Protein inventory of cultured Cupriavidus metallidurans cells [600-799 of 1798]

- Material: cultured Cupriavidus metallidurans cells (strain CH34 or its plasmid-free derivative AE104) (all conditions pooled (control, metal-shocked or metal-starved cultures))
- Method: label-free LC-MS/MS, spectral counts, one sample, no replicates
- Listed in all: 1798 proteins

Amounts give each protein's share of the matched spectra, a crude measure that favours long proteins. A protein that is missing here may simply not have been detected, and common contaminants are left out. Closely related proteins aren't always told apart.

rank	symbol	protein name	amount (%)
600	moaE	Molybdopterin synthase catalytic subunit	0.047
601	Rmet_0985	N-acetyltransferase (GCN5-related)	0.047
602	lysA2	Diaminopimelate decarboxylase	0.047
603	regA	RegA, response regulator containing a Fis-type DNA-binding domain	0.047
604	infC	Translation initiation factor IF-3	0.047
605	fabH	Beta-ketoacyl-[acyl-carrier-protein] synthase III	0.047
606	yebK	Transcriptional regulator, RpiR family	0.044
607	Rmet_0794	Uncharacterized ABC-type transport system, periplasmic component/surface lipoprotein	0.044
608	rfaE	Fused heptose 7-phosphate kinase heptose 1-phosphate adenyltransferase	0.044
609	Rmet_3116	AAA+ ATPase domain-containing protein	0.044
610	yraL	Ribosomal RNA small subunit methyltransferase I	0.044
611	coxB	Cytochrome c oxidase subunit 2	0.044
612	Rmet_5433	Short-chain alcohol dehydrogenase/3-hydroxy-2-methylbutyryl-CoA dehydrogenase	0.044
613	Rmet_3554	FAD-dependent pyridine nucleotide-disulphide oxidoreductase	0.044
614	dapF	Diaminopimelate epimerase	0.044
615	pcm	Protein-L-isoaspartate O-methyltransferase	0.044
616	uvrD	DNA 3'-5' helicase	0.044
617	thrB	Homoserine kinase	0.044
618	Rmet_0988	Cytochrome c553	0.044
619	Rmet_0965	HTH cro/C1-type domain-containing protein	0.044
620	gyaR	Glyoxylate reductase	0.044
621	Rmet_3421	Uncharacterized protein	0.044
622	gstI	Glutathione S-transferase	0.044
623	Rmet_2820	ABC-type transporter, periplasmic component: HAAT family	0.044
624	Rmet_0386	3-hydroxyacyl-coa dehydrogenase oxidoreductase protein	0.044
625	Rmet_1970	PhoH family protein	0.044
626	Rmet_0385	3-methylmercaptopropionyl-CoA dehydrogenase	0.044
627	betB	Betaine aldehyde dehydrogenase, NAD-dependent	0.044
628	Rmet_0181	Class I SAM-dependent methyltransferase	0.044
629	hslO	Heat shock protein (Hsp33-like)	0.044
630	Rmet_2670	Methyltransferase	0.044
631	nusB	Transcription antitermination protein NusB	0.044
632	yraO	Phosphoheptose isomerase	0.044
633	Rmet_5570	DUF6630 domain-containing protein	0.044
634	sdhB	Succinate dehydrogenase iron-sulfur subunit	0.044
635	Rmet_0018	Glutathione peroxidase	0.044
636	mnmE	tRNA modification GTPase MnmE	0.044
637	Rmet_3528	Aldo/keto reductase	0.044
638	Rmet_2363	Integrase	0.044
639	suhB	Inositol-1-monophosphatase	0.044
640	phcA	Transcriptional regulator, LysR-family	0.044
641	rpsT	Small ribosomal subunit protein bS20	0.042
642	Rmet_5796	D-isomer specific 2-hydroxyacid dehydrogenase, NAD-binding	0.042
643	Rmet_2016	Uncharacterized protein	0.042
644	sirA	Sulfurtransferase, predicted redox protein, regulator of disulfide-bond formation	0.042
645	Rmet_4846	TRAP-type C4-dicarboxylate transport system, periplasmic component	0.042
646	prfA	Peptide chain release factor 1	0.042
647	zapD	Cell division protein ZapD	0.042
648	iscR	Transcriptional regulator of iron sulfur clusterassembly	0.042
649	Rmet_0785	Probable transcriptional regulatory protein Rmet_0785	0.042
650	Rmet_1054	DUF1330 domain-containing protein	0.042
651	Rmet_0113	Enoyl-CoA hydratase/carnithine racemase	0.042
652	Rmet_0211	Diadenosine tetraphosphate (Ap4A) hydrolase and other HIT family hydrolases	0.042
653	Rmet_2793	Periplasmic or secreted protein	0.042
654	pdxA	4-hydroxythreonine-4-phosphate dehydrogenase	0.042
655	katG	Catalase-peroxidase	0.042
656	Rmet_0507	Threonylcarbamoyl-AMP synthase	0.042
657	mhpD2	2-Oxopent-4-enoate hydratase	0.042
658	mnmA	tRNA-specific 2-thiouridylase MnmA	0.042
659	trmB	tRNA (guanine-N(7)-)-methyltransferase	0.042
660	Rmet_1584	2-methylaconitate cis-trans isomerase PrpF	0.042
661	nirS	Nitrite reductase	0.042
662	hlpA	Periplasmic chaperone	0.042
663	Rmet_4775	ABC transporter substrate binding protein	0.042
664	hflX	GTPase HflX	0.042
665	atoD	Acetyl-CoA:acetoacetyl-CoA transferase, alpha subunit	0.042
666	anmK	Anhydro-N-acetylmuramic acid kinase	0.042
667	Rmet_4591	Formyltransferase	0.042
668	Rmet_4575	Acyl-CoA dehydrogenase-like protein	0.042
669	Rmet_4163	LysM domain-containing protein	0.042
670	Rmet_1047	Circularly permuted ATP-grasp type 2 domain-containing protein	0.042
671	lpdA2	Dihydrolipoyl dehydrogenase	0.042
672	Rmet_5000	DUF1254 domain-containing protein	0.042
673	fadA	acetyl-CoA C-acyltransferase	0.042
674	apt	Adenine phosphoribosyltransferase	0.042
675	Rmet_3543	TRAP-type mannitol/chloroaromatic compound transport system, periplasmic component	0.042
676	Rmet_1402	Carboxypeptidase regulatory-like domain-containing protein	0.042
677	def	Peptide deformylase	0.042
678	Rmet_4999	DUF1254 domain-containing protein	0.042
679	Rmet_5402	Linear primary-alkylsulfatase	0.042
680	metH	Methionine synthase	0.042
681	Rmet_1644	Metallo-beta-lactamase-like protein	0.042
682	Rmet_4565	TonB-dependent receptor	0.042
683	codA	Cytosine deaminase	0.042
684	uvrA1	UvrABC system protein A	0.042
685	Rmet_3629	Transcriptional regulator, GntR family	0.042
686	alr	Alanine racemase	0.042
687	queF	NADPH-dependent 7-cyano-7-deazaguanine reductase	0.042
688	Rmet_0833	Transcriptional regulator (GntR family)	0.039
689	Rmet_1852	Acyl-CoA dehydrogenase	0.039
690	proC	Pyrroline-5-carboxylate reductase	0.039
691	trpA	Tryptophan synthase alpha chain	0.039
692	lepA	Elongation factor 4	0.039
693	uspA1	Universal stress protein, UspA family	0.039
694	iscU	Iron-sulfur cluster assembly scaffold protein IscU	0.039
695	hisH	Imidazole glycerol phosphate synthase subunit HisH	0.039
696	rpsS	Small ribosomal subunit protein uS19	0.039
697	Rmet_2470	Type IV-pili assembly fimV-related transmembrane protein	0.039
698	ugpQ	Glycerophosphodiester phosphodiesterase, cytosolic	0.039
699	prpE	Propionate--CoA ligase	0.039
700	Rmet_1575	Probable ATP-binding protein YbiT	0.039
701	acrA	Multidrug efflux system	0.039
702	atoA	Acetyl-CoA:acetoacetyl-CoA transferase, beta subunit	0.039
703	rraA	4-hydroxy-4-methyl-2-oxoglutarate aldolase	0.039
704	pspE2	Rhodanese-related sulfurtransferase	0.039
705	Rmet_3976	ABC-type branched-chain amino acid transport systems, livK-like periplasmic component	0.039
706	adh	Alcohol dehydrogenase, zinc-binding	0.039
707	Rmet_0167	Thioesterase domain-containing protein	0.039
708	lptB	Lipopolysaccharide export system ATP-binding protein LptB	0.039
709	gmhB	D,D-heptose 1,7-bisphosphate phosphatase	0.039
710	rph	Ribonuclease PH	0.039
711	Rmet_2742	Putative pre-16S rRNA nuclease	0.039
712	Rmet_2948	L-carnitine dehydratase/bile acid-inducible protein F	0.039
713	Rmet_2764	4Fe-4S ferredoxin, iron-sulfur binding protein	0.039
714	glcD2	Glycolate oxidase subunit GlcD	0.039
715	ubiH	2-octaprenyl-6-methoxyphenol hydroxylase, FAD/NAD(P)-binding protein	0.039
716	Rmet_5798	Two component transcriptional regulator, winged helix family	0.039
717	Rmet_4771	Transcriptional regulator of the RpiR family	0.039
718	Rmet_4110	Transcriptional regulator, Xre/Cro/CI family	0.039
719	Rmet_4636	Cytochrome c	0.039
720	hemE	Uroporphyrinogen decarboxylase	0.039
721	trpC	Indole-3-glycerol phosphate synthase	0.039
722	moeA	Molybdopterin molybdenumtransferase	0.039
723	rnc	Ribonuclease 3	0.039
724	qseB	DNA-binding response regulator in two-component regulatory system with QseC	0.039
725	Rmet_0869	FAD dependent oxidoreductase	0.039
726	apaG	Protein ApaG	0.039
727	paaY	Carbonic anhydrase/acetyltransferase, isoleucine patch superfamily	0.039
728	lipA	Lipoyl synthase	0.039
729	gst-1	Glutathione S-transferase	0.039
730	garD	Galactarate dehydratase	0.039
731	prmC	Release factor glutamine methyltransferase	0.039
732	carA	Carbamoyl phosphate synthase small chain	0.039
733	coxM	Carbon-monoxide dehydrogenase (Acceptor)	0.039
734	Rmet_3716	Flavodoxin	0.039
735	Rmet_3424	Cytochrome c551/c552 h16_A3570	0.036
736	pilQ	Pili assembly protein PilQ	0.036
737	Rmet_0110	HAD-superfamily hydrolase, subfamily IA	0.036
738	rfbA	Glucose-1-phosphate thymidylyltransferase	0.036
739	rfbB	dTDP-glucose 4,6-dehydratase	0.036
740	coaE	Dephospho-CoA kinase	0.036
741	moeB	Molybdopterin-synthase adenylyltransferase	0.036
742	viuB	FAD-binding 9, siderophore-interacting protein	0.036
743	tdcB	Threonine dehydratase	0.036
744	ptsN	PTS IIA-like nitrogen-regulatory protein	0.036
745	Rmet_2985	Barstar (Ribonuclease inhibitor)	0.036
746	rpmB	Large ribosomal subunit protein bL28	0.036
747	slyD	peptidylprolyl isomerase	0.036
748	Rmet_1140	NAD binding site:FAD dependent oxidoreductase	0.036
749	Rmet_3487	Tetratricopeptide repeat protein	0.036
750	gloA	lactoylglutathione lyase	0.036
751	phhB	Putative pterin-4-alpha-carbinolamine dehydratase	0.036
752	dus	tRNA-dihydrouridine(20/20a) synthase	0.036
753	sseA	Sulfurtransferase	0.036
754	kdsB	3-deoxy-manno-octulosonate cytidylyltransferase	0.036
755	tsaC	Alcohol dehydrogenase	0.036
756	Rmet_2095	Phosphoribosyltransferase (PRTase)	0.036
757	bcp	thioredoxin-dependent peroxiredoxin	0.036
758	ybiC	Hydroxyacid dehydrogenase	0.036
759	metF	Methylenetetrahydrofolate reductase	0.036
760	glnE	Bifunctional glutamine synthetase adenylyltransferase/adenylyl-removing enzyme	0.036
761	Rmet_1798	Activator of Hsp90 ATPase homologue 1/2-like C-terminal domain-containing protein	0.036
762	Rmet_1945	Amidase, hydantoinase/carbamoylase (Family)	0.036
763	tam	Trans-aconitate methyltransferase	0.036
764	aceA	Isocitrate lyase	0.036
765	nuoE	NADH dehydrogenase chain E	0.036
766	ivd1	Isovaleryl-CoA dehydrogenase, mitochondrial	0.036
767	Rmet_3182	CYTH domain-containing protein	0.036
768	Rmet_5086	FAD dependent oxidoreductase	0.036
769	Rmet_3234	Outer membrane protein (Porin)	0.036
770	serA2	D-3-phosphoglycerate dehydrogenase, NAD-binding	0.036
771	Rmet_4943	Iron-containing alcohol dehydrogenase	0.036
772	Rmet_1398	DUF1853 family protein	0.036
773	Rmet_1151	Thioesterase superfamily	0.036
774	Rmet_0847	Serine protease	0.036
775	modA	Molybdate transporter subunit periplasmic-binding component of ABC superfamily	0.036
776	Rmet_0274	Transferase/phosphorylase	0.036
777	paaG	Acyl-CoA hydratase	0.036
778	xthA1	Exodeoxyribonuclease III	0.036
779	coxI	Carbon monoxide dehydrogenase accessory protein	0.034
780	ttuD	Hydroxypyruvate reductase	0.034
781	Rmet_0798	Pirin-related protein	0.034
782	dctD	Response regulator of C4-dicarboxylate transportsystem	0.034
783	can	Carbonic anhydrase 2	0.034
784	Rmet_0968	Acyl-CoA dehydrogenase (ACAD)	0.034
785	Rmet_1069	Lipoprotein	0.034
786	Rmet_1203	Nitroreductase	0.034
787	Rmet_0802	Quaternary amine transport ATP-binding protein	0.034
788	Rmet_1641	Cyclase family protein	0.034
789	phnW	2-aminoethylphosphonate--pyruvate transaminase	0.034
790	ocd	Ornithine cyclodeaminase (OCD)	0.034
791	catD2	3-oxoadipate enol-lactonase	0.034
792	Rmet_4432	Transcriptional regulator, IclR family	0.034
793	Rmet_3717	Nitroreductase family protein (FMN dependent)	0.034
794	Rmet_1779	ORC1/DEAH AAA+ ATPase domain-containing protein	0.034
795	dld	D-lactate dehydrogenase (cytochrome)	0.034
796	yjjK	Energy-dependent translational throttle protein EttA	0.034
797	proA	Gamma-glutamyl phosphate reductase	0.034
798	hda	ATPase regulatory factor involved in DnaA inactivation	0.034
799	Rmet_2652	Transcriptional regulator, IclR-family	0.034